## Ubc6 Ubiquitin-conjugating enzyme E2-17 kDa in Drosophila melanogaster [P25153]

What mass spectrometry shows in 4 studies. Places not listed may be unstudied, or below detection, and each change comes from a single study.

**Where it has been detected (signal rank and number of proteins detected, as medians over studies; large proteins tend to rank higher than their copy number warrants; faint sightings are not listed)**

- preblastoderm embryo extract — #870 of 2500 (1 study)
- testis — #2500 of 5700 (1 study)
- head — #2900 of 6200 (2 studies, 2800 to 3000)